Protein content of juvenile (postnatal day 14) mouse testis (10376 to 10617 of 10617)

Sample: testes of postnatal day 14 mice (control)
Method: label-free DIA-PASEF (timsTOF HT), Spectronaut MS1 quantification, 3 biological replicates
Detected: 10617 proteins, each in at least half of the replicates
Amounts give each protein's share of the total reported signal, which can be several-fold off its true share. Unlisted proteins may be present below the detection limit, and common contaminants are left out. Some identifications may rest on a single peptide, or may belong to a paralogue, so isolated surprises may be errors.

| rank | symbol | protein | abundance (ppm) | seen in |
| --- | --- | --- | --- | --- |
| 10376 | Ankrd36 | Ankyrin repeat domain 36 | 1.8 | 2/3 |
| 10377 | Slx4ip | Protein SLX4IP | 1.8 | 3/3 |
| 10378 | Tmem176b | Transmembrane protein 176B | 1.8 | 3/3 |
| 10379 | Pamr1 | Inactive serine protease PAMR1 | 1.8 | 3/3 |
| 10380 | Angpt4 | Angiopoietin-4 | 1.8 | 2/3 |
| 10381 | Xylt2 | Xylosyltransferase 2 | 1.8 | 3/3 |
| 10382 | Lgr5 | Leucine-rich repeat-containing G-protein coupled receptor 5 | 1.7 | 2/3 |
| 10383 | Kctd15 | BTB/POZ domain-containing protein KCTD15 | 1.7 | 3/3 |
| 10384 | Ppp1r15b | Protein phosphatase 1 regulatory subunit 15B | 1.7 | 3/3 |
| 10385 | Gng10 | Guanine nucleotide-binding protein G(I)/G(S)/G(O) subunit gamma-10 | 1.7 | 2/3 |
| 10386 | Aste1 | Single-strand DNA endonuclease ASTE1 | 1.7 | 3/3 |
| 10387 | Aff3 | AF4/FMR2 family member 3 | 1.7 | 3/3 |
| 10388 | Ncoa4 | Nuclear receptor coactivator 4 | 1.7 | 3/3 |
| 10389 | Grb7 | Growth factor receptor-bound protein 7 | 1.7 | 3/3 |
| 10390 | Zfp334 | Zinc finger protein 334 | 1.7 | 3/3 |
| 10391 | LTO1 | ABCE maturation factor | 1.7 | 3/3 |
| 10392 | Slc50a1 | Sugar transporter SWEET1 | 1.7 | 3/3 |
| 10393 | Rttn | Rotatin | 1.7 | 3/3 |
| 10394 | Trhde | Thyrotropin-releasing hormone-degrading ectoenzyme | 1.7 | 3/3 |
| 10395 | Popdc1 | Popeye domain-containing protein 1 | 1.7 | 3/3 |
| 10396 | Piezo1 | Piezo-type mechanosensitive ion channel component 1 | 1.7 | 3/3 |
| 10397 | Sec14l4 | SEC14-like protein 4 | 1.7 | 3/3 |
| 10398 | 4933403O08Rik | RIKEN cDNA 4933403O08 gene | 1.7 | 3/3 |
| 10399 | Znf22 | Zinc finger protein 22 | 1.7 | 2/3 |
| 10400 | Igkv14-130 | Immunoglobulin kappa variable 14-130 | 1.7 | 3/3 |
| 10401 | Tmem132c | Transmembrane protein 132C | 1.7 | 2/3 |
| 10402 | Igkv5-43 | Immunoglobulin kappa chain variable 5-43 | 1.7 | 2/3 |
| 10403 | Usp35 | Ubiquitin-specific peptidase 35 | 1.7 | 3/3 |
| 10404 | Tnfrsf21 | Tumor necrosis factor receptor superfamily member 21 | 1.7 | 3/3 |
| 10405 | Casz1 | Zinc finger protein castor homolog 1 | 1.7 | 3/3 |
| 10406 | Ddr2 | Discoidin domain-containing receptor 2 | 1.7 | 3/3 |
| 10407 | Ntrk2 | BDNF/NT-3 growth factors receptor | 1.7 | 2/3 |
| 10408 | Ccdc65 | Dynein regulatory complex subunit 2 | 1.7 | 2/3 |
| 10409 | Tcf7l1 | Transcription factor 7-like 1 | 1.6 | 3/3 |
| 10410 | Cln8 | Protein CLN8 | 1.6 | 3/3 |
| 10411 | Eras | GTPase ERas | 1.6 | 3/3 |
| 10412 | Atp11a | Phospholipid-transporting ATPase IH | 1.6 | 3/3 |
| 10413 | Sapcd2 | Suppressor APC domain-containing protein 2 | 1.6 | 3/3 |
| 10414 | Synpo2 | Synaptopodin-2 | 1.6 | 3/3 |
| 10415 | Sox17 | Transcription factor SOX-17 | 1.6 | 3/3 |
| 10416 | Ccdc62 | Coiled-coil domain-containing protein 62 | 1.6 | 2/3 |
| 10417 | Lpar2 | Lysophosphatidic acid receptor 2 | 1.6 | 3/3 |
| 10418 | Eno4 | Enolase 4 | 1.6 | 2/3 |
| 10419 | Gpr182 | G-protein coupled receptor 182 | 1.6 | 3/3 |
| 10420 | Pik3cd | Phosphatidylinositol 4,5-bisphosphate 3-kinase catalytic subunit delta isoform | 1.6 | 3/3 |
| 10421 | Zdhhc3 | Palmitoyltransferase ZDHHC3 | 1.6 | 3/3 |
| 10422 | Nbeal2 | Neurobeachin-like protein 2 | 1.6 | 3/3 |
| 10423 | Fhl5 | Four and a half LIM domains protein 5 | 1.6 | 3/3 |
| 10424 | Id1 | DNA-binding protein inhibitor ID-1 | 1.6 | 3/3 |
| 10425 | Slc29a3 | Equilibrative nucleoside transporter 3 | 1.6 | 3/3 |
| 10426 | Emilin2 | EMILIN-2 | 1.6 | 2/3 |
| 10427 | Siah2 | E3 ubiquitin-protein ligase SIAH2 | 1.6 | 2/3 |
| 10428 | Ids | Iduronate 2-sulfatase | 1.6 | 2/3 |
| 10429 | Ubash3b | Ubiquitin-associated and SH3 domain-containing protein B | 1.6 | 3/3 |
| 10430 | Znf48 | Zinc finger protein 48 | 1.6 | 3/3 |
| 10431 | Gm45861 | Predicted gene 45861 | 1.6 | 3/3 |
| 10432 | Gdf3 | Growth/differentiation factor 3 | 1.6 | 3/3 |
| 10433 | Gypc | Glycophorin-C | 1.5 | 3/3 |
| 10434 | Cyp2j9 | Cytochrome P450 CYP2J9 | 1.5 | 2/3 |
| 10435 | Prickle1 | Prickle-like protein 1 | 1.5 | 3/3 |
| 10436 | Ecm2 | Extracellular matrix protein 2 | 1.5 | 3/3 |
| 10437 | Tmem223 | Transmembrane protein 223 | 1.5 | 3/3 |
| 10438 | Cend1 | Cell cycle exit and neuronal differentiation protein 1 | 1.5 | 3/3 |
| 10439 | Card10 | Caspase recruitment domain-containing protein 10 | 1.5 | 2/3 |
| 10440 | Arhgap9 | ArhGAP9 | 1.5 | 3/3 |
| 10441 | Tek | Angiopoietin-1 receptor | 1.5 | 3/3 |
| 10442 | Il1rn | Interleukin-1 receptor antagonist protein | 1.5 | 2/3 |
| 10443 | Col11a2 | Collagen alpha-2(XI) chain | 1.5 | 3/3 |
| 10444 | Knop1 | Lysine-rich nucleolar protein 1 | 1.5 | 2/3 |
| 10445 | Eif3j1 | Eukaryotic translation initiation factor 3 subunit J-A | 1.5 | 3/3 |
| 10446 | Msr1 | Macrophage scavenger receptor types I and II | 1.5 | 3/3 |
| 10447 | Tsku | Tsukushi | 1.5 | 2/3 |
| 10448 | Daw1 | Dynein assembly factor with WD repeat domains 1 | 1.5 | 3/3 |
| 10449 | Slc23a2 | Solute carrier family 23 member 2 | 1.5 | 3/3 |
| 10450 | Ociad2 | OCIA domain-containing protein 2 | 1.5 | 3/3 |
| 10451 | Prelid3b | PRELI domain containing protein 3B | 1.5 | 3/3 |
| 10452 | Mob3c | MOB kinase activator 3C | 1.5 | 2/3 |
| 10453 | Gja6 | Gap junction alpha-6 protein | 1.5 | 3/3 |
| 10454 | Fbxo34 | F-box only protein 34 | 1.5 | 3/3 |
| 10455 | Afap1l1 | Actin filament-associated protein 1-like 1 | 1.5 | 3/3 |
| 10456 | E2f2 | Transcription factor E2F2 | 1.5 | 3/3 |
| 10457 | Pyurf | Protein preY, mitochondrial | 1.5 | 3/3 |
| 10458 | H13 | Histocompatibility 13 | 1.4 | 3/3 |
| 10459 | Trappc14 | Trafficking protein particle complex subunit 14 | 1.4 | 3/3 |
| 10460 | Stac2 | SH3 and cysteine-rich domain-containing protein 2 | 1.4 | 3/3 |
| 10461 | P18527 | Ig heavy chain V region 914 | 1.4 | 3/3 |
| 10462 | Map3k6 | Mitogen-activated protein kinase kinase kinase 6 | 1.4 | 3/3 |
| 10463 | Slc35e2a | Solute carrier family 35 member E2A | 1.4 | 2/3 |
| 10464 | Macrod2 | ADP-ribose glycohydrolase MACROD2 | 1.4 | 3/3 |
| 10465 | Plvap | Plasmalemma vesicle-associated protein | 1.4 | 3/3 |
| 10466 | Higd2a | HIG1 domain family member 2A | 1.4 | 2/3 |
| 10467 | Gmcl1 | Germ cell-less protein-like 1 | 1.4 | 3/3 |
| 10468 | Gnb3 | Guanine nucleotide-binding protein G(I)/G(S)/G(T) subunit beta-3 | 1.4 | 3/3 |
| 10469 | Zfp444 | Zinc finger protein 444 | 1.4 | 3/3 |
| 10470 | Tmub2 | Transmembrane and ubiquitin-like domain-containing protein 2 | 1.4 | 3/3 |
| 10471 | Pde4b | Phosphodiesterase | 1.4 | 2/3 |
| 10472 | Tlr2 | Toll-like receptor 2 | 1.4 | 3/3 |
| 10473 | Nr1d1 | Nuclear receptor subfamily 1 group D member 1 | 1.4 | 3/3 |
| 10474 | Mr1 | Major histocompatibility complex class I-related protein 1 | 1.4 | 2/3 |
| 10475 | Gm14226 | Envelope polyprotein | 1.4 | 2/3 |
| 10476 | Siglec1 | Sialoadhesin | 1.4 | 2/3 |
| 10477 | Zdhhc7 | Palmitoyltransferase ZDHHC7 | 1.4 | 3/3 |
| 10478 | Zswim1 | Zinc finger SWIM domain-containing protein 1 | 1.4 | 3/3 |
| 10479 | Nckap5 | NCK-associated protein 5 | 1.3 | 2/3 |
| 10480 | Ramp2 | Receptor activity-modifying protein 2 | 1.3 | 3/3 |
| 10481 | Tmem208 | Transmembrane protein 208 | 1.3 | 3/3 |
| 10482 | Zbtb3 | Zinc finger and BTB domain-containing protein 3 | 1.3 | 3/3 |
| 10483 | Rgs6 | Regulator of G-protein signaling 6 | 1.3 | 2/3 |
| 10484 | Rev3l | DNA polymerase zeta catalytic subunit | 1.3 | 3/3 |
| 10485 | Zfpm2 | Zinc finger protein ZFPM2 | 1.3 | 2/3 |
| 10486 | Tomm40l | Mitochondrial import receptor subunit TOM40B | 1.3 | 2/3 |
| 10487 | Aurkc | Aurora kinase C | 1.3 | 3/3 |
| 10488 | Lad1 | Ladinin-1 | 1.3 | 3/3 |
| 10489 | Dtx4 | E3 ubiquitin-protein ligase DTX4 | 1.3 | 3/3 |
| 10490 | Ighv1-54 | Immunoglobulin heavy variable V1-54 | 1.3 | 2/3 |
| 10491 | Tas2r129 | Taste receptor type 2 member 129 | 1.3 | 3/3 |
| 10492 | Nfkbie | NF-kappa-B inhibitor epsilon | 1.3 | 3/3 |
| 10493 | Arl10 | ADP-ribosylation factor-like protein 10 | 1.3 | 3/3 |
| 10494 | Rnf180 | E3 ubiquitin-protein ligase RNF180 | 1.3 | 3/3 |
| 10495 | Rhbdf1 | Inactive rhomboid protein 1 | 1.3 | 3/3 |
| 10496 | Crispld2 | Cysteine-rich secretory protein LCCL domain-containing 2 | 1.3 | 3/3 |
| 10497 | Slc19a2 | Thiamine transporter 1 | 1.3 | 3/3 |
| 10498 | Mical2 | [F-actin]-monooxygenase MICAL2 | 1.3 | 3/3 |
| 10499 | Ppm1d | Protein phosphatase 1D | 1.3 | 3/3 |
| 10500 | Tspan5 | Tetraspanin-5 | 1.3 | 3/3 |
| 10501 | Zranb3 | DNA annealing helicase and endonuclease ZRANB3 | 1.3 | 3/3 |
| 10502 | Mettl22 | Methyltransferase-like protein 22 | 1.3 | 3/3 |
| 10503 | Fam149b1 | Primary cilium assembly protein FAM149B1 | 1.2 | 3/3 |
| 10504 | Calr4 | Calreticulin 4 | 1.2 | 3/3 |
| 10505 | Rasef | Ras and EF-hand domain-containing protein homolog | 1.2 | 3/3 |
| 10506 | Dact3 | Dapper homolog 3 | 1.2 | 3/3 |
| 10507 | Gm17266 | Predicted gene, 17266 | 1.2 | 3/3 |
| 10508 | Fbxo44 | F-box only protein 44 | 1.2 | 2/3 |
| 10509 | Pet117 | Protein PET117 homolog, mitochondrial | 1.2 | 3/3 |
| 10510 | Naa80 | N-alpha-acetyltransferase 80 | 1.2 | 3/3 |
| 10511 | Slc41a2 | Solute carrier family 41 member 2 | 1.2 | 3/3 |
| 10512 | Bhmt2 | S-methylmethionine--homocysteine S-methyltransferase BHMT2 | 1.2 | 2/3 |
| 10513 | Pacrg | Parkin coregulated gene protein homolog | 1.2 | 3/3 |
| 10514 | Nfatc1 | Nuclear factor of activated T-cells c1 isoform IA-IXL | 1.2 | 3/3 |
| 10515 | Cfap65 | Cilia- and flagella-associated protein 65 | 1.2 | 2/3 |
| 10516 | Mamdc2 | MAM domain-containing protein 2 | 1.2 | 3/3 |
| 10517 | Pira2 | Paired-Ig-like receptor A2 | 1.2 | 2/3 |
| 10518 | Emcn | Endomucin | 1.2 | 2/3 |
| 10519 | Mfsd14b | Hippocampus abundant transcript-like protein 1 | 1.1 | 3/3 |
| 10520 | Naip1 | Baculoviral IAP repeat-containing protein 1a | 1.1 | 3/3 |
| 10521 | Eid3 | EP300-interacting inhibitor of differentiation 3 | 1.1 | 2/3 |
| 10522 | Pex10 | Peroxisome biogenesis factor 10 | 1.1 | 2/3 |
| 10523 | Slc35g1 | Solute carrier family 35 member G1 | 1.1 | 3/3 |
| 10524 | Inpp4b | Type II inositol 3,4-bisphosphate 4-phosphatase | 1.1 | 2/3 |
| 10525 | Chst10 | Carbohydrate sulfotransferase 10 | 1.1 | 3/3 |
| 10526 | Drd4 | D(4) dopamine receptor | 1.1 | 3/3 |
| 10527 | Cbx2 | Chromobox protein homolog 2 | 1.1 | 3/3 |
| 10528 | Kmt5b | Histone-lysine N-methyltransferase KMT5B | 1.1 | 3/3 |
| 10529 | Spocd1 | SPOC domain-containing protein 1 | 1.1 | 3/3 |
| 10530 | Slc36a4 | Neutral amino acid uniporter 4 | 1.1 | 3/3 |
| 10531 | Tirap | Toll/interleukin-1 receptor domain-containing adapter protein | 1.1 | 3/3 |
| 10532 | Kiaa0753 | Protein moonraker | 1.1 | 3/3 |
| 10533 | Tceanc | Transcription elongation factor A N-terminal and central domain-containing protein | 1.1 | 3/3 |
| 10534 | Igsf9b | Protein turtle homolog B | 1.1 | 3/3 |
| 10535 | Fuz | Protein fuzzy homolog | 1.1 | 3/3 |
| 10536 | Znf704 | Zinc finger protein 704 | 1.1 | 3/3 |
| 10537 | Or7e169 | Olfactory receptor family 7 subfamily E member 169 | 1.1 | 2/3 |
| 10538 | Dnai4 | Dynein axonemal intermediate chain 4 | 1.1 | 2/3 |
| 10539 | Prdm9 | Histone-lysine N-methyltransferase PRDM9 | 1.1 | 3/3 |
| 10540 | Hrc | Histidine-rich calcium-binding protein | 1.1 | 3/3 |
| 10541 | Tmem62 | Transmembrane protein 62 | 1 | 3/3 |
| 10542 | Odad2 | Outer dynein arm-docking complex subunit 2 | 1 | 2/3 |
| 10543 | Hif1a | Hypoxia-inducible factor 1-alpha | 1 | 2/3 |
| 10544 | Abcc8 | ATP-binding cassette, sub-family C (CFTR/MRP), member 8 | 1 | 3/3 |
| 10545 | Slfn9/Slfn8 | Schlafen family member 9 | 1 | 2/3 |
| 10546 | Bdp1 | Transcription factor TFIIIB component B'' homolog | 1 | 3/3 |
| 10547 | Tgtp2/Tgtp1 | T-cell-specific guanine nucleotide triphosphate-binding protein 2 | 1 | 3/3 |
| 10548 | Nipa1 | Magnesium transporter NIPA1 | 0.99 | 3/3 |
| 10549 | Fgd2 | FYVE, RhoGEF and PH domain-containing protein 2 | 0.99 | 3/3 |
| 10550 | Rnft1 | E3 ubiquitin-protein ligase RNFT1 | 0.99 | 3/3 |
| 10551 | Tbx3 | T-box transcription factor TBX3 | 0.98 | 2/3 |
| 10552 | 1700123L14Rik | RIKEN cDNA 1700123L14 gene | 0.98 | 2/3 |
| 10553 | Zfp90 | Zinc finger protein 90 | 0.98 | 3/3 |
| 10554 | Ankra2 | Ankyrin repeat family A protein 2 | 0.97 | 3/3 |
| 10555 | Dlg5 | Disks large homolog 5 | 0.96 | 3/3 |
| 10556 | Tarbp1 | tRNA (guanosine(18)-2'-O)-methyltransferase TARBP1 | 0.95 | 3/3 |
| 10557 | Slc35a3 | UDP-N-acetylglucosamine transporter | 0.94 | 3/3 |
| 10558 | Slc26a11 | Sodium-independent sulfate anion transporter | 0.94 | 3/3 |
| 10559 | Spty2d1 | Protein SPT2 homolog | 0.92 | 3/3 |
| 10560 | Zfp983 | Zinc finger protein 983 | 0.92 | 3/3 |
| 10561 | Gchfr | GTP cyclohydrolase 1 feedback regulatory protein | 0.9 | 2/3 |
| 10562 | Zbtb48 | Zinc finger and BTB domain-containing protein 48 | 0.9 | 3/3 |
| 10563 | Cldn34b1 | Claudin 34B1 | 0.9 | 2/3 |
| 10564 | Helz2 | 3'-5' exoribonuclease HELZ2 | 0.88 | 3/3 |
| 10565 | Otud1 | OTU domain-containing protein 1 | 0.87 | 3/3 |
| 10566 | Mocos | Molybdenum cofactor sulfurase | 0.87 | 3/3 |
| 10567 | Ndufb11b | NADH dehydrogenase [ubiquinone] 1 beta subcomplex subunit 11, mitochondrial | 0.87 | 2/3 |
| 10568 | Cfap54 | Cilia- and flagella-associated protein 54 | 0.87 | 3/3 |
| 10569 | Tmem219 | Insulin-like growth factor-binding protein 3 receptor | 0.87 | 3/3 |
| 10570 | Ighv5-9-1 | Immunoglobulin heavy variable 5-9-1 | 0.86 | 2/3 |
| 10571 | Adamts1 | A disintegrin and metalloproteinase with thrombospondin motifs 1 | 0.86 | 2/3 |
| 10572 | Rasal1 | RasGAP-activating-like protein 1 | 0.85 | 2/3 |
| 10573 | Haspin | Serine/threonine-protein kinase haspin | 0.84 | 3/3 |
| 10574 | Exoc3l4 | Exocyst complex component 3-like protein 4 | 0.84 | 3/3 |
| 10575 | Wdcp | WD repeat and coiled-coil-containing protein | 0.83 | 3/3 |
| 10576 | Cabyr | Calcium-binding tyrosine phosphorylation-regulated protein | 0.81 | 3/3 |
| 10577 | Rhobtb1 | Rho-related BTB domain-containing protein 1 | 0.81 | 3/3 |
| 10578 | Tmem161b | Transmembrane protein 161B | 0.81 | 3/3 |
| 10579 | Ca4 | Carbonic anhydrase 4 | 0.8 | 2/3 |
| 10580 | Ankrd12 | Ankyrin repeat domain 12 | 0.8 | 3/3 |
| 10581 | Dram2 | DNA damage-regulated autophagy modulator protein 2 | 0.8 | 3/3 |
| 10582 | Pnma8b | PNMA family member 8B | 0.79 | 3/3 |
| 10583 | Isg20 | Interferon-stimulated gene 20 kDa protein | 0.77 | 2/3 |
| 10584 | Aopep | Aminopeptidase O | 0.77 | 2/3 |
| 10585 | Igkv6-29 | Immunoglobulin kappa chain variable 6-29 | 0.77 | 3/3 |
| 10586 | Cdo1 | Cysteine dioxygenase type 1 | 0.77 | 2/3 |
| 10587 | Bend6 | BEN domain-containing protein 6 | 0.76 | 3/3 |
| 10588 | Znf467 | Zinc finger protein 467 | 0.74 | 3/3 |
| 10589 | Q3UJC8 | Uncharacterized protein C5orf34 homolog | 0.74 | 3/3 |
| 10590 | Ighv1-52 | Immunoglobulin heavy variable 1-52 | 0.74 | 2/3 |
| 10591 | Smim41 | Small integral membrane protein 41 | 0.73 | 3/3 |
| 10592 | Entpd7 | Ectonucleoside triphosphate diphosphohydrolase 7 | 0.72 | 3/3 |
| 10593 | Znf496 | Zinc finger protein 496 | 0.71 | 3/3 |
| 10594 | Fbxo15 | F-box only protein 15 | 0.69 | 3/3 |
| 10595 | Cela1 | Chymotrypsin-like elastase family member 1 | 0.68 | 3/3 |
| 10596 | Armcx5 | Armadillo repeat-containing X-linked protein 5 | 0.67 | 2/3 |
| 10597 | Pgap4 | GPI-N-acetylgalactosamine transferase PGAP4 | 0.66 | 2/3 |
| 10598 | Chil3 | Chitinase-like protein 3 | 0.63 | 2/3 |
| 10599 | Sall2 | Sal-like protein 2 | 0.62 | 2/3 |
| 10600 | Amt | Aminomethyltransferase, mitochondrial | 0.61 | 3/3 |
| 10601 | Iqub | IQ motif and ubiquitin-like domain-containing protein | 0.59 | 2/3 |
| 10602 | Tex261 | Protein TEX261 | 0.59 | 2/3 |
| 10603 | Nacad | NAC-alpha domain-containing protein 1 | 0.59 | 2/3 |
| 10604 | Als2cl | ALS2 C-terminal-like protein | 0.58 | 3/3 |
| 10605 | Tmem94 | Transmembrane protein 94 | 0.57 | 2/3 |
| 10606 | Atg4d | Cysteine protease ATG4D | 0.53 | 3/3 |
| 10607 | Pcdhga10 | Protocadherin gamma A10 | 0.53 | 2/3 |
| 10608 | Phf11 | PHD finger protein 11 | 0.48 | 2/3 |
| 10609 | Traf3ip2 | E3 ubiquitin ligase TRAF3IP2 | 0.47 | 3/3 |
| 10610 | Znf394 | Zinc finger protein 394 | 0.4 | 2/3 |
| 10611 | Mageh1 | Melanoma-associated antigen H1 | 0.33 | 2/3 |
| 10612 | AI987944 | AI987944 protein | 0.32 | 3/3 |
| 10613 | Mtfp1 | Mitochondrial fission process protein 1 | 0.31 | 3/3 |
| 10614 | Tgfbr3l | Transforming growth factor-beta receptor type 3-like protein | 0.25 | 3/3 |
| 10615 | Pxmp2 | Peroxisomal membrane protein 2 | 0.24 | 2/3 |
| 10616 | Rasgef1b/Rasgef1c | Ras-GEF domain-containing family member 1B | 0.23 | 2/3 |
| 10617 | Myo1g | Unconventional myosin-Ig | 0.14 | 2/3 |